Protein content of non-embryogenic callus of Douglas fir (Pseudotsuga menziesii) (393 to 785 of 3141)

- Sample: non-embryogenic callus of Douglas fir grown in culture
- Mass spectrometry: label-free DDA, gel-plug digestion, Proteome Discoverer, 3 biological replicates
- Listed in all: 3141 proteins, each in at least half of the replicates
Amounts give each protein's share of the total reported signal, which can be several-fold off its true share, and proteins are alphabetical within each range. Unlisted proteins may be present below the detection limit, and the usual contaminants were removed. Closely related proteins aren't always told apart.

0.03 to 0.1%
G-type lectin S-receptor-like serine/threonine-protein kinase At1g34300 (PSME_00000013-RA); methylmalonate-semialdehyde dehydrogenase (PSME_00000126-RA); eukaryotic translation initiation factor 2 subunit 3-like (PSME_00000183-RA); probable histone H2B.1-like (PSME_00000376-RA); protein DJ-1 homolog D-like isoform X2 (PSME_00000513-RA); glycine cleavage system H protein 2, mitochondrial (PSME_00000547-RA); probable aldehyde dehydrogenase (PSME_00000620-RA); DNA gyrase subunit A (PSME_00000781-RA); glutathione S-transferase L3-like isoform X1 (PSME_00000862-RA); 70 kDa peptidyl-prolyl isomerase-like isoform X1 (PSME_00001055-RA); sucrose synthase 2 (PSME_00001162-RA); sucrose synthase 2 (PSME_00001164-RA); LOW QUALITY PROTEIN: 3-isopropylmalate dehydratase large subunit-like (PSME_00001167-RA); 3-isopropylmalate dehydratase large subunit (PSME_00001168-RA); casein kinase II subunit alpha-like isoform X2 (PSME_00001215-RA); proteasome subunit beta type-2-B (PSME_00001438-RA); T-complex protein 1 subunit zeta (PSME_00001475-RA); cyclase-associated protein 1 (PSME_00001496-RA); eukaryotic translation initiation factor 5A-3 (PSME_00001771-RA); serine/threonine-protein phosphatase 2A 65 kDa regulatory subunit A beta isoform (PSME_00001918-RA); alanine aminotransferase 2 (PSME_00001927-RA); soluble inorganic pyrophosphatase 6, chloroplastic-like (PSME_00002003-RA); clathrin light chain 2 (PSME_00002215-RA); RNA-binding protein Nova-1 isoform X2 (PSME_00002235-RA); hexokinase-1-like isoform X2 (PSME_00002272-RA); heat shock 70 kDa protein 17 (PSME_00002374-RA); ATPase family AAA domain-containing protein 3-like (PSME_00002432-RA); heterogeneous nuclear ribonucleoprotein 1 (PSME_00002450-RA); acetylornithine deacetylase-like (PSME_00002465-RA); acetylornithine deacetylase-like (PSME_00002466-RA).
acyl-CoA-binding domain-containing protein 1-like (PSME_00002625-RA); L-ascorbate oxidase homolog (PSME_00002687-RA); protein DA1-related 1 (PSME_00002998-RA); pre-mRNA-processing factor 39 (PSME_00003206-RA); 26S proteasome non-ATPase regulatory subunit 1 homolog A (PSME_00003471-RA); formin-1 isoform X1 (PSME_00003831-RA); sucrose synthase 3-like (PSME_00003878-RA); arginine--tRNA ligase, cytoplasmic (PSME_00004141-RA); asparagine synthetase (PSME_00004258-RA); aminopeptidase M1 (PSME_00004437-RA); alanine--glyoxylate aminotransferase 2 homolog 1, mitochondrial (PSME_00004599-RA); vacuolar ATP synthase subunit C, putative (PSME_00004838-RA); beta-glucosidase 24-like (PSME_00004982-RA); laccase-12 (PSME_00005166-RA); bifunctional UDP-glucose 4-epimerase and UDP-xylose 4-epimerase 1 isoform X2 (PSME_00005262-RA); gamma carbonic anhydrase 1, mitochondrial (PSME_00005366-RA); gamma carbonic anhydrase 1, mitochondrial-like (PSME_00005367-RA); lysM domain-containing GPI-anchored protein 2-like (PSME_00005380-RA); glycerophosphodiester phosphodiesterase GDPDL6 (PSME_00005428-RA); pyrophosphate--fructose 6-phosphate 1-phosphotransferase subunit beta (PSME_00005636-RA); glutathione peroxidase, putative (PSME_00005640-RA); 14-3-3-like protein GF14 iota isoform X2 (PSME_00005676-RA); eukaryotic peptide chain release factor GTP-binding subunit, putative (PSME_00005860-RA); citrate synthase, glyoxysomal (PSME_00005866-RA); serine hydroxymethyltransferase, mitochondrial (PSME_00005953-RA); alpha-galactosidase isoform X3 (PSME_00006102-RA); Diphosphomevalonate decarboxylase (PSME_00006168-RA); E3 ubiquitin-protein ligase UPL1-like (PSME_00006284-RA); adenylate kinase 4 (PSME_00006291-RA); methylthioribose kinase (PSME_00006299-RA).
glutathione reductase, cytosolic (PSME_00006320-RA); dihydropyrimidine dehydrogenase (PSME_00006584-RA); caffeic acid 3-O-methyltransferase (PSME_00006683-RA); ADP,ATP carrier protein 1, mitochondrial-like (PSME_00007049-RA); In2-1 protein (PSME_00007302-RA); alpha carbonic anhydrase 7-like (PSME_00007376-RA); gamma carbonic anhydrase-like 1, mitochondrial (PSME_00007391-RA); eukaryotic translation initiation factor 3 subunit I (PSME_00007486-RA); translationally-controlled tumor protein homolog (PSME_00007531-RA); catalase isozyme 1-like (PSME_00007671-RA); protein disulfide isomerase-like protein (PSME_00007776-RA); malonyl-CoA-acyl carrier protein transacylase, mitochondrial (PSME_00007787-RA); glycerate dehydrogenase isoform X1 (PSME_00007963-RA); elongation factor Tu, mitochondrial-like isoform X1 (PSME_00008135-RA); glycerophosphodiester phosphodiesterase GDPDL6 (PSME_00008228-RA); heat shock 70 kDa protein-like (PSME_00008453-RA); linoleate 9S-lipoxygenase 5, chloroplastic-like (PSME_00008869-RA); acyl-CoA-binding domain-containing protein 4-like isoform X2 (PSME_00009588-RA); lysosomal beta glucosidase-like (PSME_00009614-RA); UDP-glycosyltransferase 74F2-like (PSME_00009823-RA); glucose-6-phosphate 1-dehydrogenase, cytoplasmic isoform (PSME_00009881-RA); glucose-6-phosphate 1-dehydrogenase, cytoplasmic isoform (PSME_00009882-RA); obg-like ATPase 1-like (PSME_00010101-RA); serine carboxypeptidase-like 42 (PSME_00010402-RA); tubulin alpha chain (PSME_00010571-RA); 26S proteasome non-ATPase regulatory subunit 2 homolog A (PSME_00011002-RA); peroxisomal fatty acid beta-oxidation multifunctional protein AIM1-like (PSME_00011120-RA); stomatin-like protein 2, mitochondrial (PSME_00011337-RA); stomatin-like protein 2, mitochondrial (PSME_00011338-RA); Strictosidine synthase-like 3 (PSME_00011516-RA).
26S proteasome non-ATPase regulatory subunit 7 homolog A (PSME_00011536-RA); 26S protease regulatory subunit 7 (PSME_00011553-RA); exportin-7 isoform X1 (PSME_00011671-RA); haloacid dehalogenase-like hydrolase (PSME_00011674-RA); 40S ribosomal protein S18 isoform X1 (PSME_00011984-RA); dihydroflavonol-4-reductase (PSME_00012000-RA); LOW QUALITY PROTEIN: probable inactive purple acid phosphatase 1 (PSME_00012141-RA); peroxisomal acyl-coenzyme A oxidase 1 (PSME_00012153-RA); NAD-dependent malic enzyme 62 kDa isoform, mitochondrial-like (PSME_00012511-RA); NAP1-related protein 2-like (PSME_00012606-RA); intracellular hyaluronan-binding protein 4 isoform X1 (PSME_00012836-RA); probable NAD(P)H dehydrogenase (quinone) FQR1-like 1 (PSME_00012922-RA); Aminopeptidase N (PSME_00013059-RA); ATP-dependent 6-phosphofructokinase 3-like (PSME_00013241-RA); probable fructokinase-6, chloroplastic (PSME_00013611-RA); GTP-binding nuclear protein Ran1B isoform X1 (PSME_00013613-RA); 4-coumarate--CoA ligase-like 5 (PSME_00013809-RA); hsp70-Hsp90 organizing protein 3 (PSME_00013947-RA); Methylenetetrahydrofolate reductase family protein (PSME_00013995-RA); RNA-binding family protein (PSME_00014005-RA); dnaJ protein ERDJ3B-like isoform X2 (PSME_00014265-RA); beta-fructofuranosidase, insoluble isoenzyme CWINV1 (PSME_00014359-RA); annexin D1-like (PSME_00014493-RA); FRIGIDA-like protein 4a (PSME_00014905-RA); probable voltage-gated potassium channel subunit beta (PSME_00014971-RA); actin-7-like (PSME_00015081-RA); DNA-binding family protein (PSME_00015272-RA); nucleoside diphosphate kinase 3-like (PSME_00015562-RA); hexokinase-2-like (PSME_00015601-RA); dihydrolipoyl dehydrogenase 2, chloroplastic (PSME_00015659-RA).
NADH dehydrogenase (PSME_00015693-RA); enolase 1, chloroplastic (PSME_00015805-RA); glutathione S-transferase L3-like (PSME_00015940-RA); phosphoserine aminotransferase 1, chloroplastic-like (PSME_00016010-RA); thaumatin-like protein (PSME_00016087-RA); ruBisCO large subunit-binding protein subunit alpha (PSME_00016110-RA); FAM10 family protein At4g22670 (PSME_00016282-RA); LOW QUALITY PROTEIN: CO(2)-response secreted protease (PSME_00016649-RA); ubiquitin-activating enzyme E1 2 (PSME_00016707-RA); alpha-1,4 glucan phosphorylase L isozyme, chloroplastic/amyloplastic (PSME_00016742-RA); T-complex protein 1 subunit alpha (PSME_00016794-RA); 40S ribosomal protein S28 (PSME_00016821-RA); probable aldo-keto reductase 1 isoform X3 (PSME_00017172-RA); probable aldo-keto reductase 1 (PSME_00017173-RA); peroxisomal fatty acid beta-oxidation multifunctional protein AIM1 (PSME_00017712-RA); glycerophosphodiester phosphodiesterase GDPDL3 isoform X1 (PSME_00017753-RA); eukaryotic translation initiation factor 3 subunit B (PSME_00017784-RA); 40S ribosomal protein S14 (PSME_00017817-RA); acyl-CoA-binding domain-containing protein 4-like isoform X2 (PSME_00017913-RA); glutathione S-transferase U17 (PSME_00017932-RA); glycine dehydrogenase (decarboxylating), mitochondrial (PSME_00018249-RA); importin subunit alpha-1 (PSME_00018263-RA); pentatricopeptide repeat-containing protein At1g26460, mitochondrial (PSME_00018420-RA); T-complex protein 1 subunit beta-like (PSME_00018457-RA); lactoylglutathione lyase isoform X1 (PSME_00018627-RA); mitochondrial Rho GTPase 1-like isoform X1 (PSME_00018930-RA); monodehydroascorbate reductase, chloroplastic isoform X1 (PSME_00019246-RA); allene oxide cyclase 2, chloroplastic (PSME_00019358-RA); pyruvate kinase, cytosolic isozyme-like (PSME_00019437-RA); 26S protease regulatory subunit 6A homolog A (PSME_00019769-RA).
uricase-2 (PSME_00020125-RA); phosphoglycerate kinase (PSME_00020464-RA); 3-phosphoshikimate 1-carboxyvinyltransferase 2 (PSME_00020743-RA); glycine-rich RNA-binding protein RZ1A-like (PSME_00020927-RA); hydroxyacylglutathione hydrolase cytoplasmic (PSME_00020935-RA); glucan endo-1,3-beta-glucosidase 12 (PSME_00021218-RA); anthocyanidin reductase (PSME_00021229-RA); putative methyltransferase DDB_G0268948 (PSME_00021754-RA); glycerophosphodiester phosphodiesterase GDPD6-like (PSME_00022438-RA); heterogeneous nuclear ribonucleoprotein 1-like isoform X1 (PSME_00022495-RA); pectinesterase (PSME_00022513-RA); omega-amidase,chloroplastic-like isoform X1 (PSME_00022827-RA); ABC transporter B family member 15-like (PSME_00023028-RA); V-type proton ATPase subunit E (PSME_00023262-RA); 14 kDa zinc-binding protein (PSME_00023537-RA); mannosylglycoprotein endo-beta-mannosidase-like (PSME_00024130-RA); malate dehydrogenase, glyoxysomal-like isoform X1 (PSME_00024151-RA); probable beta-D-xylosidase 7 (PSME_00024754-RA); succinate-semialdehyde dehydrogenase, mitochondrial isoform X2 (PSME_00024977-RA); upstream activation factor subunit UAF30-like (PSME_00025168-RA); 3-ketoacyl-CoA thiolase 2, peroxisomal (PSME_00025314-RA); acetyl-CoA acetyltransferase, cytosolic 1 (PSME_00025702-RA); nucleolin (PSME_00026799-RA); bifunctional purine biosynthesis protein, putative (PSME_00026916-RA); zinc finger CCCH domain-containing protein 24 (PSME_00026944-RA); acetyl-CoA acetyltransferase, cytosolic 1 (PSME_00026950-RA); hexokinase (PSME_00027039-RA); extensin-2-like (PSME_00027058-RA); ATP-dependent Clp protease proteolytic subunit 5, chloroplastic-like isoform X1 (PSME_00027296-RA); alanine--tRNA ligase (PSME_00027324-RA).
eukaryotic translation initiation factor 3 subunit H (PSME_00027717-RA); uv excision repair protein rad23, putative (PSME_00027719-RA); ranBP2-type zinc finger protein At1g67325-like (PSME_00027822-RA); uridine 5'-monophosphate synthase (PSME_00027950-RA); thioredoxin H-type-like (PSME_00028000-RA); 3-demethylubiquinone-9 3-methyltransferase domain protein (PSME_00028204-RA); bifunctional protein FolD 4, chloroplastic isoform X1 (PSME_00028525-RA); S-adenosylmethionine synthase 2 (PSME_00028718-RA); Soluble inorganic pyrophosphatase (PSME_00028857-RA); heat shock 70 kDa protein 8 (PSME_00028884-RA); low-temperature-induced cysteine proteinase (PSME_00028941-RA); poly(rC)-binding protein 1-like (PSME_00029619-RA); bifunctional aspartate aminotransferase and glutamate/aspartate-prephenate aminotransferase-like (PSME_00029904-RA); phospho-2-dehydro-3-deoxyheptonate aldolase 2, chloroplastic (PSME_00030002-RA); momilactone A synthase-like (PSME_00030167-RA); Protein disulfide-isomerase (PSME_00030425-RA); organellar oligopeptidase A (PSME_00030563-RA); peroxisomal (S)-2-hydroxy-acid oxidase GLO1-like (PSME_00030831-RA); eukaryotic translation initiation factor 3 subunit F (PSME_00030912-RA); cytosolic isocitrate dehydrogenase (PSME_00030956-RA); mitochondrial aldehyde dehydrogenase family protein (PSME_00031225-RA); bifunctional 3-dehydroquinate dehydratase/shikimate dehydrogenase, chloroplastic-like (PSME_00031234-RA); hypersensitive-induced response protein 1 (PSME_00031252-RA); uninformative (PSME_00031612-RA); cinnamoyl-CoA reductase 1 (PSME_00031733-RA); bifunctional 3-dehydroquinate dehydratase/shikimate dehydrogenase, chloroplastic isoform X1 (PSME_00031787-RA); glutathione S-transferase omega-like 2 (PSME_00031819-RA); NAD(P)-binding rossmann-fold protein (PSME_00031945-RA); major allergen Pru ar 1 (PSME_00032016-RA); Mitochondrial ATP synthase subunit G protein (PSME_00032043-RA).
monocopper oxidase-like protein SKU5 (PSME_00032139-RA); WEB family protein At5g55860 (PSME_00032340-RA); ubiquitin conjugating enzyme 8, E2 (PSME_00032468-RA); formate--tetrahydrofolate ligase-like (PSME_00032790-RA); small nuclear ribonucleoprotein Sm D3-like (PSME_00032798-RA); nitrilase/nitrile hydratase NIT4A-like protein (PSME_00032826-RA); lysosomal beta glucosidase-like (PSME_00032881-RA); aldose 1-epimerase (PSME_00032898-RA); nucleosome assembly protein 1 (PSME_00032958-RA); protease Do-like 7 isoform X2 (PSME_00032965-RA); probable methionine--tRNA ligase isoform X4 (PSME_00033267-RA); glutamate--glyoxylate aminotransferase 1 (PSME_00033571-RA); allene oxide cyclase 2, chloroplastic-like (PSME_00033826-RA); alpha,alpha-trehalose-phosphate synthase (PSME_00033948-RA); probable polygalacturonase isoform X2 (PSME_00034140-RA); UDP-glycosyltransferase 86A1-like (PSME_00034257-RA); hydroxyacyl-ACP Dehydrase (PSME_00035043-RA); probable ATP synthase 24 kDa subunit, mitochondrial (PSME_00035462-RA); isocitrate dehydrogenase (PSME_00035895-RA); basic 7S globulin 2 precursor small subunit, putative (PSME_00036308-RA); diaminopimelate decarboxylase 2, chloroplastic-like (PSME_00036457-RA); eukaryotic translation initiation factor isoform 4G-1-like (PSME_00036632-RA); peroxidase 57-like (PSME_00036723-RA); coproporphyrinogen-III oxidase 1, chloroplastic (PSME_00037059-RA); mitochondrial outer membrane protein porin 5 (PSME_00037095-RA); fructose-bisphosphate aldolase class-II protein (PSME_00037112-RA); dihydrolipoyllysine-residue acetyltransferase component 5 of pyruvate dehydrogenase complex, chloroplastic (PSME_00037123-RA); citrin precursor (PSME_00037551-RA); membrane steroid-binding protein 2-like (PSME_00037795-RA); methyl-CpG-binding domain-containing protein 11-like (PSME_00038361-RA).
zeatin O-glucosyltransferase-like (PSME_00038438-RA); asparagine--tRNA ligase, cytoplasmic 1-like (PSME_00038759-RA); proteasome subunit beta type-3 (PSME_00039822-RA); UBP1-associated protein 2A-like (PSME_00040305-RA); 2-oxoacid-dependent dioxygenase (PSME_00040846-RA); superoxide dismutase (PSME_00040861-RA); NADH dehydrogenase (PSME_00040896-RA); RAN GTPase-activating protein 2 (PSME_00040999-RA); poly(rC)-binding-like protein (PSME_00041328-RA); beta-D-xylosidase 4 (PSME_00042060-RA); proteasome subunit beta type-4-like (PSME_00042136-RA); DPP6 N-terminal domain-like protein (PSME_00042913-RA); eukaryotic translation initiation factor 5A-2-like (PSME_00042951-RA); probable glycerol-3-phosphate dehydrogenase (PSME_00043019-RA); plastid-lipid-associated protein, chloroplastic-like (PSME_00043539-RA); protein TRI1-like (PSME_00044710-RA); cysteine proteinase inhibitor 12-like (PSME_00044756-RA); CBS domain-containing protein DDB_G0289609-like (PSME_00044858-RA); tubulin alpha-3 chain-like (PSME_00045033-RA); protein YLS2-like (PSME_00045047-RA); GDSL esterase/lipase At4g01130 (PSME_00045070-RA); Ferredoxin-related (PSME_00045450-RA); probable ribokinase isoform X1 (PSME_00045501-RA); caffeoylshikimate esterase (PSME_00045694-RA); ornithine carbamoyltransferase, chloroplastic (PSME_00045857-RA); LOW QUALITY PROTEIN: poly(rC)-binding protein 4 (PSME_00046118-RA); probable E3 ubiquitin-protein ligase ARI2 (PSME_00046263-RA); glyoxylate/succinic semialdehyde reductase 1 (PSME_00046711-RA); glucan endo-1,3-beta-glucosidase-like (PSME_00047569-RA); 40S ribosomal protein S21-2 (PSME_00047574-RA).
probable sarcosine oxidase (PSME_00047699-RA); erlin-2-B (PSME_00047885-RA); subtilisin-like protease (PSME_00048388-RA); peroxiredoxin-2F, mitochondrial isoform X1 (PSME_00048485-RA); cysteine-rich repeat secretory protein 15 (PSME_00048674-RA); probable bifunctional methylthioribulose-1-phosphate dehydratase/enolase-phosphatase E1 1 isoform X2 (PSME_00048801-RA); peroxidase 72-like (PSME_00049016-RA); indole-3-acetic acid-amido synthetase GH3.6 (PSME_00049441-RA); eukaryotic initiation factor 4A-14 (PSME_00049527-RA); thioredoxin F-type, chloroplastic-like (PSME_00050308-RA); PSME_00050767-RA; homogentisate 1,2-dioxygenase (PSME_00051263-RA); phosphoserine aminotransferase 2, chloroplastic-like, partial (PSME_00053194-RA); pyruvate kinase, cytosolic isozyme (PSME_00053452-RA); 3-oxo-Delta(4,5)-steroid 5-beta-reductase (PSME_00053512-RA); cinnamoyl-CoA reductase 1-like (PSME_00053986-RA); PSME_00055106-RA; not_annotated (PSME_00055191-RA); 3-oxo-Delta(4,5)-steroid 5-beta-reductase (PSME_00055559-RA); glycine-rich RNA-binding protein 7-like (PSME_00055596-RA); aspartic proteinase nepenthesin-1-like (PSME_00056511-RA).

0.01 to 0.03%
Late embryogenesis abundant protein Lea14-A, putative (PSME_00000063-RA); probable beta-D-xylosidase 5 (PSME_00001080-RA); clathrin heavy chain 1-like (PSME_00001090-RA); xyloglucan endotransglucosylase/hydrolase protein 9 (PSME_00001208-RA); glucan endo-1,3-beta-glucosidase 7 (PSME_00001498-RA); cystathionine beta-lyase, putative (PSME_00001725-RA); ras-related protein Rab7 (PSME_00003310-RA); catalase isozyme 1-like (PSME_00003390-RA); 1,2-dihydroxy-3-keto-5-methylthiopentene dioxygenase 2 (PSME_00003908-RA); GDP-mannose 3,5-epimerase 2 (PSME_00003919-RA); aminopeptidase M1 (PSME_00004438-RA); prohibitin-1, mitochondrial (PSME_00004737-RA); beta-glucosidase 44-like (PSME_00005178-RA); subtilisin-like protease (PSME_00005252-RA); enolase (PSME_00005258-RA); probable glycerophosphoryl diester phosphodiesterase 2 (PSME_00005427-RA); single-stranded DNA-binding protein WHY1, chloroplastic-like isoform X2 (PSME_00005435-RA); ubiquitin carboxyl-terminal hydrolase 6 (PSME_00005491-RA); 14-3-3-like protein D (PSME_00005541-RA); probable Xaa-Pro aminopeptidase P (PSME_00006155-RA); citrate synthase, mitochondrial (PSME_00006186-RA); MICOS complex subunit Mic10 (PSME_00006540-RA); heterogeneous nuclear ribonucleoprotein 1 (PSME_00006609-RA); 40S ribosomal protein S19-3 (PSME_00007653-RA); expansin-B3-like (PSME_00008080-RA).
dolichyl-diphosphooligosaccharide--protein glycosyltransferase subunit 2, partial (PSME_00008159-RA); heterogeneous nuclear ribonucleoprotein F-like (PSME_00008343-RA); hypersensitive-induced response protein 1 (PSME_00009045-RA); acetyl-CoA carboxylase 1-like (PSME_00009653-RA); probable trans-2-enoyl-CoA reductase, mitochondrial (PSME_00009680-RA); probable galactinol--sucrose galactosyltransferase 6 (PSME_00010657-RA); NAD-dependent malic enzyme 59 kDa isoform, mitochondrial (PSME_00011995-RA); plastidial pyruvate kinase 2 (PSME_00011997-RA); latex abundant family protein (PSME_00012753-RA); PSME_00013115-RA; probable chalcone--flavonone isomerase 3 (PSME_00013602-RA); transportin-1-like isoform X2 (PSME_00015997-RA); polyadenylation and cleavage factor homolog 4 (PSME_00017126-RA); alpha-galactosidase/alpha-n-acetylgalactosaminidase, putative (PSME_00017189-RA); germin-like protein subfamily 2 member 1 (PSME_00017404-RA); 1,4-dihydroxy-2-naphthoyl-CoA synthase, peroxisomal isoform X1 (PSME_00017765-RA); lysM domain-containing GPI-anchored protein 1 isoform X1 (PSME_00017907-RA); RNA-binding family protein isoform 1 (PSME_00018671-RA); phosphoglucomutase, chloroplastic-like isoform X1 (PSME_00019283-RA); probable aspartyl aminopeptidase isoform X1 (PSME_00019335-RA); elongation factor 1-gamma (PSME_00019786-RA); sucrase-related family protein (PSME_00020557-RA); bark storage protein A (PSME_00020902-RA); extradiol ring-cleavage dioxygenase-like (PSME_00022126-RA); pyruvate decarboxylase 1-like (PSME_00022292-RA).
glucan endo-1,3-beta-glucosidase GII-like (PSME_00023819-RA); probable glutamate carboxypeptidase 2 (PSME_00024375-RA); E3 ubiquitin-protein ligase UPL2 (PSME_00024428-RA); 60S ribosomal protein L22-2 (PSME_00024504-RA); 40S ribosomal protein S10 (PSME_00025508-RA); putative glucose-6-phosphate 1-epimerase (PSME_00025544-RA); NADH dehydrogenase (PSME_00026116-RA); 1,4-dihydroxy-2-naphthoyl-CoA thioesterase 1-like (PSME_00026233-RA); 10 kDa chaperonin-like (PSME_00026715-RA); hydroxymethylglutaryl-CoA synthase-like isoform X2 (PSME_00027175-RA); nuclear autoantigenic sperm protein (PSME_00027247-RA); monosaccharide-sensing protein 2 (PSME_00027444-RA); NADH-cytochrome b5 reductase-like protein (PSME_00028317-RA); not_annotated (PSME_00028854-RA); vacuolar-sorting receptor 3 (PSME_00029779-RA); pectinesterase 31 (PSME_00029989-RA); peroxidase 12-like (PSME_00030114-RA); probable aquaporin PIP2-8 (PSME_00030232-RA); Uncharacterized protein isoform 1 (PSME_00031808-RA); NADH dehydrogenase (PSME_00033236-RA); importin alpha, putative (PSME_00033280-RA); short-chain dehydrogenase reductase 2a (PSME_00033902-RA); G2484-1 protein, putative isoform 1 (PSME_00034449-RA); ATP-dependent Clp protease ATP-binding subunit clpA homolog CD4B, chloroplastic (PSME_00036597-RA); nucleoside diphosphate kinase 2, chloroplastic (PSME_00036809-RA).
KH domain-containing protein At4g18375-like (PSME_00037484-RA); diphosphomevalonate decarboxylase-like (PSME_00038984-RA); DEAD-box ATP-dependent RNA helicase 53 (PSME_00039428-RA); poly(rC)-binding protein 4 (PSME_00040445-RA); protein fluG isoform X3 (PSME_00040617-RA); heterogeneous nuclear ribonucleoprotein A2 homolog 1 (PSME_00041420-RA); serine hydroxymethyltransferase 4 (PSME_00041840-RA); mitochondrial uncoupling protein 1-like (PSME_00042388-RA); acyl-coenzyme A oxidase 3, peroxisomal-like (PSME_00042988-RA); probable 6-phosphogluconolactonase 4, chloroplastic-like (PSME_00043417-RA); Tubulin beta-1 chain (PSME_00043791-RA); basic blue protein-like (PSME_00045591-RA); lon protease homolog, mitochondrial-like, partial (PSME_00045686-RA); Ketose-bisphosphate aldolase class-II family protein isoform 1 (PSME_00045996-RA); Delta(3,5)-Delta(2,4)-dienoyl-CoA isomerase (PSME_00047495-RA); dihydrolipoyllysine-residue acetyltransferase component 1 of pyruvate dehydrogenase complex, mitochondrial isoform X1 (PSME_00047624-RA); serine hydroxymethyltransferase 4 (PSME_00047747-RA); peroxidase 12-like (PSME_00048140-RA); methyl-CpG-binding domain-containing protein 11-like (PSME_00048855-RA); probable leucine-rich repeat receptor-like protein kinase At1g35710 (PSME_00049304-RA); probable histone H2A.3-like isoform 1 (PSME_00050693-RA); phenazine biosynthesis-like domain-containing protein 2 (PSME_00050816-RA); 2-isopropylmalate synthase 2, chloroplastic (PSME_00052948-RA); heat shock protein, putative (PSME_00055637-RA); PSME_00056457-RA.
eukaryotic translation initiation factor 3 subunit G (PSME_00056689-RA); fasciclin-like arabinogalactan protein 8 (PSME_00057090-RA).